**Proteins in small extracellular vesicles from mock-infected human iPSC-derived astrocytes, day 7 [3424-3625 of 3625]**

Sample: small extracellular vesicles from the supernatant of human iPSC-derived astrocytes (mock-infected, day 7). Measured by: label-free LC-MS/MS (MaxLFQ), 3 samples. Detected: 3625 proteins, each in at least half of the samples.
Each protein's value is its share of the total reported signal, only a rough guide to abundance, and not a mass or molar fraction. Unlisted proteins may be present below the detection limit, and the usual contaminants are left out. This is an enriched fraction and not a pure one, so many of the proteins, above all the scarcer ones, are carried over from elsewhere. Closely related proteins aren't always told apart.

| symbol | accession | description | share (ppm) | detected in | usual location |
| --- | --- | --- | --- | --- | --- |
| IFNGR1 | P15260 | Interferon gamma receptor 1 | 2.8 | 3/3 | cell membrane |
| TPRKB | Q9Y3C4 | EKC/KEOPS complex subunit TPRKB | 2.7 | 2/3 | cytoplasm and cytosol |
| RUSF1 | Q96GQ5 | RUS family member 1 | 2.7 | 2/3 | membrane |
| PDLIM3 | Q53GG5 | PDZ and LIM domain protein 3 | 2.7 | 2/3 | cytoplasm and myofibril |
| NUDT12 | Q9BQG2 | NAD-capped RNA hydrolase NUDT12 | 2.7 | 2/3 | cytoplasm and peroxisome |
| MCM4 | P33991 | DNA replication licensing factor MCM4 | 2.7 | 2/3 | nucleus and chromosome |
| SNX33 | Q8WV41 | Sorting nexin-33 | 2.7 | 2/3 | cytoplasm and cytosol |
| PHLDA2 | Q53GA4 | Pleckstrin homology-like domain family A member 2 | 2.7 | 2/3 | cytoplasm and membrane |
| SH3RF1 | Q7Z6J0 | E3 ubiquitin-protein ligase SH3RF1 | 2.7 | 2/3 | cytoplasm and perinuclear region |
| PLXNC1 | O60486 | Plexin-C1 | 2.7 | 2/3 | membrane |
| UBA7 | P41226 | Ubiquitin-like modifier-activating enzyme 7 | 2.7 | 2/3 | cytoplasm and nucleus |
| HLA-F | P30511 | HLA class I histocompatibility antigen, alpha chain F | 2.7 | 2/3 | cell membrane and early endosome membrane |
| ZNRF2 | Q8NHG8 | E3 ubiquitin-protein ligase ZNRF2 | 2.7 | 2/3 | endosome membrane and lysosome |
| ZNF622 | Q969S3 | Cytoplasmic 60S subunit biogenesis factor ZNF622 | 2.7 | 2/3 | cytoplasm and nucleus |
| DDX46 | Q7L014 | Probable ATP-dependent RNA helicase DDX46 | 2.7 | 2/3 | nucleus and cajal body |
| MTHFD1L | Q6UB35 | Monofunctional C1-tetrahydrofolate synthase, mitochondrial | 2.6 | 2/3 | mitochondrion |
| SRXN1 | Q9BYN0 | Sulfiredoxin-1 | 2.6 | 2/3 | cytoplasm |
| SESTD1 | Q86VW0 | SEC14 domain and spectrin repeat-containing protein 1 | 2.6 | 2/3 |  |
| DLG4 | P78352 | Disks large homolog 4 | 2.6 | 3/3 | cell membrane and postsynaptic density |
| RICTOR | Q6R327 | Rapamycin-insensitive companion of mTOR | 2.6 | 3/3 | cell membrane and endoplasmic reticulum |
| LAMTOR3 | Q9UHA4 | Ragulator complex protein LAMTOR3 | 2.6 | 2/3 | late endosome membrane |
| GOLPH3 | Q9H4A6 | Golgi phosphoprotein 3 | 2.6 | 2/3 | Golgi and mitochondrion |
| PPP2R5C | Q13362 | Serine/threonine-protein phosphatase 2A 56 kDa regulatory subunit gamma isoform | 2.6 | 3/3 | nucleus and chromosome |
| STON2 | Q8WXE9 | Stonin-2 | 2.6 | 2/3 | cytoplasm and membrane |
| GBP2 | P32456 | Guanylate-binding protein 2 | 2.6 | 2/3 | cytoplasmic vesicle membrane and Golgi |
| NUP214 | P35658 | Nuclear pore complex protein Nup214 | 2.5 | 2/3 | nucleus and nuclear pore complex |
| UBE4B | O95155 | Ubiquitin conjugation factor E4 B | 2.5 | 3/3 | cytoplasm and nucleus |
| UMAD1 | C9J7I0 | UBAP1-MVB12-associated (UMA)-domain containing protein 1 | 2.5 | 2/3 |  |
| ARIH2 | O95376 | E3 ubiquitin-protein ligase ARIH2 | 2.5 | 3/3 | nucleus and cytoplasm |
| NUDCD3 | Q8IVD9 | NudC domain-containing protein 3 | 2.5 | 2/3 |  |
| COBLL1 | Q53SF7 | Cordon-bleu protein-like 1 | 2.5 | 2/3 |  |
| C1orf159 | Q96HA4 | Uncharacterized protein C1orf159 | 2.5 | 3/3 | membrane |
| ANO4 | Q32M45 | Anoctamin-4 | 2.5 | 2/3 | cell membrane |
| EPPK1 | P58107 | Epiplakin | 2.5 | 2/3 | cytoplasm and cytoskeleton |
| SPOCK2 | Q92563 | Testican-2 | 2.5 | 3/3 | secreted and extracellular space |
| GABARAP/GABARAPL1 | O95166 | Gamma-aminobutyric acid receptor-associated protein | 2.5 | 2/3 | cytoplasmic vesicle and autophagosome membrane |
| CRLF3 | Q8IUI8 | Cytokine receptor-like factor 3 | 2.5 | 2/3 | cytoplasm |
| PML | P29590 | Protein PML | 2.5 | 2/3 | nucleus and nucleoplasm |
| FCHSD1 | Q86WN1 | F-BAR and double SH3 domains protein 1 | 2.5 | 3/3 | cytoplasm and perikaryon |
| CUL4A | Q13619 | Cullin-4A | 2.5 | 2/3 |  |
| SEZ6L2 | Q6UXD5 | Seizure 6-like protein 2 | 2.5 | 2/3 | cell membrane and endoplasmic reticulum |
| CA13 | Q8N1Q1 | Carbonic anhydrase 13 | 2.5 | 2/3 |  |
| DVL1/DVL1P1 | O14640 | Segment polarity protein dishevelled homolog DVL-1 | 2.5 | 3/3 | cell membrane and cytoplasm |
| MINDY3 | Q9H8M7 | Ubiquitin carboxyl-terminal hydrolase MINDY-3 | 2.5 | 2/3 | nucleus |
| THOC3 | Q96J01 | THO complex subunit 3 | 2.5 | 2/3 | nucleus |
| RNF31 | Q96EP0 | E3 ubiquitin-protein ligase RNF31 | 2.4 | 2/3 | cytoplasm |
| DHX30 | Q7L2E3 | ATP-dependent RNA helicase DHX30 | 2.4 | 2/3 | cytoplasm and mitochondrion |
| CRELD1 | Q96HD1 | Protein disulfide isomerase CRELD1 | 2.4 | 2/3 | membrane |
| GALNT7 | Q86SF2 | N-acetylgalactosaminyltransferase 7 | 2.4 | 2/3 | Golgi |
| ACBD6 | Q9BR61 | Acyl-CoA-binding domain-containing protein 6 | 2.4 | 2/3 | cytoplasm and nucleus |
| NUMA1 | Q14980 | Nuclear mitotic apparatus protein 1 | 2.4 | 2/3 | nucleus and nucleoplasm |
| PDE4B | Q07343 | 3',5'-cyclic-AMP phosphodiesterase 4B | 2.4 | 2/3 | cytoplasm and cell membrane |
| CHERP | Q8IWX8 | Calcium homeostasis endoplasmic reticulum protein | 2.4 | 2/3 | cytoplasm and perinuclear region |
| ABL1 | P00519 | Tyrosine-protein kinase ABL1 | 2.4 | 2/3 | cytoplasm and cytoskeleton |
| RRAGB/RRAGA | Q5VZM2 | Ras-related GTP-binding protein B | 2.4 | 2/3 | cytoplasm and lysosome |
| EPHA5 | P54756 | Ephrin type-A receptor 5 | 2.3 | 2/3 | cell membrane and cell projection |
| OSBPL1A | Q9BXW6 | Oxysterol-binding protein-related protein 1 | 2.3 | 2/3 | late endosome |
| SMC1A | Q14683 | Structural maintenance of chromosomes protein 1A | 2.3 | 2/3 | nucleus and chromosome |
| MTHFD2 | P13995 | Bifunctional methylenetetrahydrofolate dehydrogenase/cyclohydrolase, mitochondrial | 2.3 | 2/3 | mitochondrion |
| LETM1 | O95202 | Mitochondrial proton/calcium exchanger protein | 2.3 | 2/3 | mitochondrion |
| CPSF7 | Q8N684 | Cleavage and polyadenylation specificity factor subunit 7 | 2.3 | 2/3 | nucleus and cytoplasm |
| VEGFA | P15692 | Vascular endothelial growth factor A, long form | 2.3 | 3/3 | cytoplasm and nucleus |
| ARHGAP31 | Q2M1Z3 | Rho GTPase-activating protein 31 | 2.3 | 3/3 | cell projection and lamellipodium |
| SLC25A13 | Q9UJS0 | Electrogenic aspartate/glutamate antiporter SLC25A13, mitochondrial | 2.3 | 2/3 | mitochondrion |
| HM13 | Q8TCT9 | Signal peptide peptidase | 2.3 | 2/3 | endoplasmic reticulum and membrane |
| RGS3 | P49796 | Regulator of G-protein signaling 3 | 2.3 | 2/3 | cytoplasm and nucleus |
| CCDC43 | Q96MW1 | Coiled-coil domain-containing protein 43 | 2.3 | 3/3 |  |
| COL25A1 | Q9BXS0 | Collagen alpha-1(XXV) chain | 2.3 | 2/3 | membrane |
| EIF4E2 | O60573 | Eukaryotic translation initiation factor 4E type 2 | 2.3 | 2/3 | cytoplasm and p-body |
| SMAP1 | Q8IYB5 | Stromal membrane-associated protein 1 | 2.3 | 3/3 | cell membrane |
| MTCL3 | Q5TF21 | Microtubule cross-linking factor 3 | 2.3 | 2/3 | membrane |
| REEP6 | Q96HR9 | Receptor expression-enhancing protein 6 | 2.3 | 2/3 | endoplasmic reticulum and cytoplasmic vesicle |
| TGOLN2 | O43493 | Trans-Golgi network integral membrane protein 2 | 2.2 | 2/3 | cell membrane and Golgi |
| LPCAT1 | Q8NF37 | Lysophosphatidylcholine acyltransferase 1 | 2.2 | 2/3 | endoplasmic reticulum and Golgi |
| TIMM50 | Q3ZCQ8 | Mitochondrial import inner membrane translocase subunit TIM50 | 2.2 | 3/3 | mitochondrion and nucleus |
| PRPF31 | Q8WWY3 | U4/U6 small nuclear ribonucleoprotein Prp31 | 2.2 | 2/3 | nucleus and cajal body |
| GAN | Q9H2C0 | Gigaxonin | 2.2 | 2/3 | cytoplasm and cytoskeleton |
| ATP6V0A2 | Q9Y487 | V-type proton ATPase 116 kDa subunit a 2 | 2.2 | 2/3 | cell membrane and endosome membrane |
| TRAPPC8 | Q9Y2L5 | Trafficking protein particle complex subunit 8 | 2.2 | 3/3 | Golgi |
| TTC5 | Q8N0Z6 | Tetratricopeptide repeat protein 5 | 2.2 | 2/3 | nucleus and cytoplasm |
| NCBP2 | P52298 | Nuclear cap-binding protein subunit 2 | 2.2 | 2/3 | nucleus and cytoplasm |
| HECTD1 | Q9ULT8 | E3 ubiquitin-protein ligase HECTD1 | 2.2 | 2/3 |  |
| PES1 | O00541 | Pescadillo homolog | 2.2 | 3/3 | nucleus and nucleolus |
| PTPN13 | Q12923 | Tyrosine-protein phosphatase non-receptor type 13 | 2.2 | 2/3 | cytoplasm and cytoskeleton |
| TCP11L1 | Q9NUJ3 | T-complex protein 11-like protein 1 | 2.2 | 3/3 |  |
| PI4KB | Q9UBF8 | Phosphatidylinositol 4-kinase beta | 2.2 | 2/3 | endomembrane system and mitochondrion |
| EVI5L | Q96CN4 | EVI5-like protein | 2.1 | 3/3 |  |
| ATP5MG | O75964 | ATP synthase F(0) complex subunit g, mitochondrial | 2.1 | 2/3 | mitochondrion |
| NT5DC1 | Q5TFE4 | 5'-nucleotidase domain-containing protein 1 | 2.1 | 2/3 |  |
| CTU2 | Q2VPK5 | Cytoplasmic tRNA 2-thiolation protein 2 | 2.1 | 2/3 | cytoplasm |
| AGO2 | Q9UKV8 | Protein argonaute-2 | 2.1 | 2/3 | cytoplasm and p-body |
| SLAIN1 | Q8ND83 | SLAIN motif-containing protein 1 | 2.1 | 2/3 | cytoplasm and cytoskeleton |
| FAM136A | Q96C01 | Protein FAM136A | 2.1 | 2/3 |  |
| SUMF1 | Q8NBK3 | Formylglycine-generating enzyme | 2.1 | 3/3 | endoplasmic reticulum |
| MEST | Q5EB52 | Mesoderm-specific transcript homolog protein | 2.1 | 2/3 | endoplasmic reticulum |
| RNF150 | Q9ULK6 | RING finger protein 150 | 2.1 | 3/3 | membrane |
| WDR5 | P61964 | WD repeat-containing protein 5 | 2.1 | 2/3 | nucleus |
| SNX30 | Q5VWJ9 | Sorting nexin-30 | 2.1 | 3/3 | early endosome membrane |
| ARMT1 | Q9H993 | Damage-control phosphatase ARMT1 | 2.1 | 3/3 |  |
| ARHGEF18 | Q6ZSZ5 | Rho guanine nucleotide exchange factor 18 | 2 | 2/3 | cytoplasm and cytoskeleton |
| YIF1A | O95070 | Protein YIF1A | 2 | 2/3 | endoplasmic reticulum and Golgi |
| AGPS | O00116 | Alkyldihydroxyacetonephosphate synthase, peroxisomal | 2 | 2/3 | peroxisome |
| STMN3 | Q9NZ72 | Stathmin-3 | 2 | 2/3 | Golgi and cell projection |
| IMPACT | Q9P2X3 | Protein IMPACT | 2 | 2/3 | cytoplasm |
| LPCAT2 | Q7L5N7 | Lysophosphatidylcholine acyltransferase 2 | 2 | 2/3 | endoplasmic reticulum and Golgi |
| UBE3C | Q15386 | Ubiquitin-protein ligase E3C | 2 | 2/3 |  |
| RAB39B | Q96DA2 | Ras-related protein Rab-39B | 2 | 2/3 | cell membrane and cytoplasmic vesicle membrane |
| CTDSP2 | O14595 | Carboxy-terminal domain RNA polymerase II polypeptide A small phosphatase 2 | 2 | 2/3 | nucleus |
| DNMBP | Q6XZF7 | Dynamin-binding protein | 1.9 | 2/3 | cytoplasm and Golgi |
| BTN3A1 | O00481 | Butyrophilin subfamily 3 member A1 | 1.9 | 2/3 | cell membrane |
| MED20 | Q9H944 | Mediator of RNA polymerase II transcription subunit 20 | 1.9 | 2/3 | nucleus |
| SEC61B | P60468 | Protein transport protein Sec61 subunit beta | 1.9 | 2/3 | endoplasmic reticulum |
| DCAKD | Q8WVC6 | Dephospho-CoA kinase domain-containing protein | 1.9 | 2/3 |  |
| ATRX | P46100 | Transcriptional regulator ATRX | 1.9 | 2/3 | nucleus and chromosome |
| TCAF1 | Q9Y4C2 | TRPM8 channel-associated factor 1 | 1.9 | 2/3 | cell membrane |
| RALBP1 | Q15311 | RalA-binding protein 1 | 1.9 | 2/3 | cell membrane and cytoplasm |
| URI1 | O94763 | Unconventional prefoldin RPB5 interactor 1 | 1.9 | 2/3 | nucleus and cytoplasm |
| CLIP3 | Q96DZ5 | CAP-Gly domain-containing linker protein 3 | 1.9 | 3/3 | cell membrane and cytoplasm |
| LMBRD2 | Q68DH5 | G-protein coupled receptor-associated protein LMBRD2 | 1.9 | 2/3 | cell membrane |
| TP53BP2 | Q13625 | Apoptosis-stimulating of p53 protein 2 | 1.9 | 2/3 | cytoplasm and perinuclear region |
| SIPA1 | Q96FS4 | Signal-induced proliferation-associated protein 1 | 1.9 | 3/3 | nucleus and cytoplasm |
| IFT81 | Q8WYA0 | Intraflagellar transport protein 81 homolog | 1.9 | 2/3 | cell projection and cilium |
| NF1 | P21359 | Neurofibromin | 1.9 | 2/3 | nucleus and nucleolus |
| IFT46 | Q9NQC8 | Intraflagellar transport protein 46 homolog | 1.9 | 2/3 | cytoplasm and cytoskeleton |
| ANK1 | P16157 | Ankyrin-1 | 1.9 | 2/3 | cytoplasm and cytoskeleton |
| ATG9A | Q7Z3C6 | Autophagy-related protein 9A | 1.8 | 2/3 | preautophagosomal structure membrane and cytoplasmic vesicle |
| ARSL | P51690 | Arylsulfatase L | 1.8 | 2/3 | Golgi |
| ARMC6 | B4E1N1 | Armadillo repeat-containing protein 6 | 1.8 | 3/3 |  |
| CMC1 | Q7Z7K0 | COX assembly mitochondrial protein homolog | 1.8 | 2/3 | mitochondrion |
| ERGIC3 | Q9Y282 | Endoplasmic reticulum-Golgi intermediate compartment protein 3 | 1.8 | 2/3 | endoplasmic reticulum and Golgi |
| SRRM2 | Q9UQ35 | Serine/arginine repetitive matrix protein 2 | 1.8 | 3/3 | nucleus |
| MTCL1 | Q9Y4B5 | Microtubule cross-linking factor 1 | 1.8 | 2/3 | lateral cell membrane and apical cell membrane |
| ZFYVE1 | Q9HBF4 | Zinc finger FYVE domain-containing protein 1 | 1.8 | 2/3 | Golgi and endoplasmic reticulum |
| SPC24 | Q8NBT2 | Kinetochore protein Spc24 | 1.8 | 2/3 | nucleus and chromosome |
| TCEAL4 | Q96EI5 | Transcription elongation factor A protein-like 4 | 1.8 | 2/3 | nucleus |
| PPP6R1 | Q9UPN7 | Serine/threonine-protein phosphatase 6 regulatory subunit 1 | 1.7 | 2/3 | cytoplasm |
| UBE2R2 | Q712K3 | Ubiquitin-conjugating enzyme E2 R2 | 1.7 | 2/3 |  |
| YRDC | Q86U90 | Threonylcarbamoyl-AMP synthase | 1.7 | 2/3 | cytoplasm and mitochondrion |
| PACS2 | Q86VP3 | Phosphofurin acidic cluster sorting protein 2 | 1.7 | 2/3 | endoplasmic reticulum and mitochondrion |
| SMG9 | Q9H0W8 | Nonsense-mediated mRNA decay factor SMG9 | 1.7 | 2/3 |  |
| SLC27A4 | Q6P1M0 | Long-chain fatty acid transport protein 4 | 1.7 | 2/3 | endoplasmic reticulum |
| ATXN3 | P54252 | Ataxin-3 | 1.7 | 2/3 | nucleus and lysosome |
| THYN1 | Q9P016 | Thymocyte nuclear protein 1 | 1.7 | 2/3 | nucleus |
| SNX15 | Q9NRS6 | Sorting nexin-15 | 1.7 | 2/3 | cytoplasm and membrane |
| KIF1C | O43896 | Kinesin-like protein KIF1C | 1.6 | 2/3 | cytoplasm and cytoskeleton |
| NINJ1 | Q92982 | Ninjurin-1 | 1.6 | 3/3 | cell membrane and synaptic cell membrane |
| NDRG1 | Q92597 | Protein NDRG1 | 1.6 | 2/3 | cytoplasm and cytosol |
| CLCC1 | Q96S66 | Chloride channel CLIC-like protein 1 | 1.6 | 2/3 | endoplasmic reticulum |
| DHX15 | O43143 | ATP-dependent RNA helicase DHX15 | 1.6 | 2/3 | nucleus and nucleolus |
| SPATA33 | Q96N06 | Spermatogenesis-associated protein 33 | 1.6 | 2/3 | cytoplasm and cytosol |
| HTT | P42858 | Huntingtin | 1.6 | 2/3 | cytoplasm and nucleus |
| ATP5PB | P24539 | ATP synthase peripheral stalk subunit b, mitochondrial | 1.6 | 2/3 | mitochondrion |
| METTL13 | Q8N6R0 | eEF1A lysine and N-terminal methyltransferase | 1.5 | 2/3 | cytoplasm and nucleus |
| ACAD11 | Q709F0 | Acyl-CoA dehydrogenase family member 11 | 1.5 | 2/3 | peroxisome and mitochondrion |
| IFT57 | Q9NWB7 | Intraflagellar transport protein 57 homolog | 1.5 | 2/3 | cell projection and cilium |
| UPF2 | Q9HAU5 | Regulator of nonsense transcripts 2 | 1.5 | 2/3 | cytoplasm and perinuclear region |
| ATAD3A/ATAD3B | Q9NVI7 | ATPase family AAA domain-containing protein 3A | 1.5 | 2/3 | mitochondrion |
| PAIP2 | Q9BPZ3 | Polyadenylate-binding protein-interacting protein 2 | 1.5 | 2/3 | cytoplasm |
| SLC25A11 | Q02978 | Mitochondrial 2-oxoglutarate/malate carrier protein | 1.5 | 2/3 | mitochondrion |
| CABLES2 | Q9BTV7 | CDK5 and ABL1 enzyme substrate 2 | 1.5 | 2/3 |  |
| POLR2H | P52434 | DNA-directed RNA polymerases I, II, and III subunit RPABC3 | 1.5 | 2/3 | nucleus and nucleolus |
| SLC20A1 | Q8WUM9 | Sodium-dependent phosphate transporter 1 | 1.5 | 3/3 | cell membrane |
| SRRM1 | Q8IYB3 | Serine/arginine repetitive matrix protein 1 | 1.5 | 2/3 | nucleus |
| ARHGAP26 | Q9UNA1 | Rho GTPase-activating protein 26 | 1.5 | 2/3 | endosome membrane and cytoplasm |
| SH3BP5 | O60239 | SH3 domain-binding protein 5 | 1.4 | 2/3 | cytoplasmic vesicle membrane and mitochondrion |
| ST3GAL2 | Q16842 | CMP-N-acetylneuraminate-beta-galactosamide-alpha-2,3-sialyltransferase 2 | 1.4 | 2/3 | Golgi and secreted |
| PRRC2C | Q9Y520 | Protein PRRC2C | 1.4 | 3/3 | cytoplasm and stress granule |
| TPST1 | O60507 | Protein-tyrosine sulfotransferase 1 | 1.4 | 2/3 | Golgi |
| RHPN2/RHPN2P1 | Q8IUC4 | Rhophilin-2 | 1.4 | 2/3 | cytoplasm and perinuclear region |
| ANKS1A | Q92625 | Ankyrin repeat and SAM domain-containing protein 1A | 1.4 | 2/3 | cytoplasm and cell projection |
| HMGN2 | P05204 | Non-histone chromosomal protein HMG-17 | 1.4 | 3/3 | nucleus and cytoplasm |
| MCM5 | P33992 | DNA replication licensing factor MCM5 | 1.4 | 2/3 | nucleus and chromosome |
| KIAA0930 | Q6ICG6 | Uncharacterized protein KIAA0930 | 1.3 | 3/3 |  |
| PXDC1 | Q5TGL8 | PX domain-containing protein 1 | 1.3 | 2/3 |  |
| KAZN | Q674X7 | Kazrin | 1.3 | 2/3 | cytoplasm and cytoskeleton |
| APOBEC3C | Q9NRW3 | DNA dC->dU-editing enzyme APOBEC-3C | 1.3 | 3/3 | nucleus and cytoplasm |
| SLC39A7 | Q92504 | Zinc transporter SLC39A7 | 1.3 | 2/3 | endoplasmic reticulum and Golgi |
| CNOT11 | Q9UKZ1 | CCR4-NOT transcription complex subunit 11 | 1.3 | 2/3 | cytoplasm and nucleus |
| ARHGAP23 | Q9P227 | Rho GTPase-activating protein 23 | 1.2 | 2/3 |  |
| ZFAND6 | Q6FIF0 | AN1-type zinc finger protein 6 | 1.2 | 2/3 | cytoplasm |
| USP46 | P62068 | Ubiquitin carboxyl-terminal hydrolase 46 | 1.2 | 2/3 | cytoplasm |
| SLC38A1 | Q9H2H9 | Sodium-coupled neutral amino acid symporter 1 | 1.2 | 2/3 | cell membrane |
| NEDD9 | Q14511 | Enhancer of filamentation 1 | 1.1 | 2/3 | cytoplasm and cell cortex |
| ARHGEF26 | Q96DR7 | Rho guanine nucleotide exchange factor 26 | 1.1 | 2/3 | cell projection and ruffle |
| PLEKHG1 | Q9ULL1 | Pleckstrin homology domain-containing family G member 1 | 1.1 | 2/3 |  |
| SAP18 | O00422 | Histone deacetylase complex subunit SAP18 | 1.1 | 2/3 | nucleus and cytoplasm |
| JAGN1 | Q8N5M9 | Protein jagunal homolog 1 | 1.1 | 3/3 | endoplasmic reticulum |
| PODXL2 | Q9NZ53 | Podocalyxin-like protein 2 | 1.1 | 2/3 | membrane |
| SH2B3 | Q9UQQ2 | SH2B adapter protein 3 | 1.1 | 2/3 |  |
| ZC3H4 | Q9UPT8 | Zinc finger CCCH domain-containing protein 4 | 1 | 2/3 | chromosome |
| SEPSECS | Q9HD40 | O-phosphoseryl-tRNA(Sec) selenium transferase | 1 | 2/3 | cytoplasm |
| NTAN1 | Q96AB6 | Protein N-terminal asparagine amidohydrolase | 0.96 | 2/3 | cytoplasm |
| RCHY1 | Q96PM5 | RING finger and CHY zinc finger domain-containing protein 1 | 0.95 | 2/3 | nucleus and cytoplasm |
| PDGFA | P04085 | Platelet-derived growth factor subunit A | 0.89 | 2/3 | secreted |
| MCHR1 | Q99705 | Melanin-concentrating hormone receptor 1 | 0.89 | 2/3 | cell membrane |
| TATDN3 | Q17R31 | Deoxyribonuclease TATDN3 | 0.85 | 2/3 | nucleus |
| PRKCE | Q02156 | Protein kinase C epsilon type | 0.83 | 2/3 | cytoplasm and cytoskeleton |
| CCDC28A | Q8IWP9 | Coiled-coil domain-containing protein 28A | 0.8 | 2/3 |  |
| RNF19A | Q9NV58 | E3 ubiquitin-protein ligase RNF19A | 0.79 | 2/3 | membrane and cytoplasm |
| CCPG1 | Q9ULG6 | Cell cycle progression protein 1 | 0.78 | 2/3 | cytoplasmic granule membrane |
| GYG2 | O15488 | Glycogenin-2 | 0.43 | 2/3 | cytoplasm and nucleus |
| ARL13B | Q3SXY8 | ADP-ribosylation factor-like protein 13B | 0.34 | 2/3 | cell projection and cilium membrane |